# PFK, ATP-dependent 6-phosphofructokinase in Brassica oleracea

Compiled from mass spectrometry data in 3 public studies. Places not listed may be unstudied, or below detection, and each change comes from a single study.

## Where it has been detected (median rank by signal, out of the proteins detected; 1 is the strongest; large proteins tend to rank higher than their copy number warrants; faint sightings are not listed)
* fermented cabbage (microbial community with Brassica oleracea): rank 420 of 1000 (1 study)
* leaf: rank 1500 of 5200 (1 study)

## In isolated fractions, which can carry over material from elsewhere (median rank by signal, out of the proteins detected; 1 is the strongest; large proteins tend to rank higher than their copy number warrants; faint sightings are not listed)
* apoplast, extracellular vesicles: rank 180 of 890 (1 study)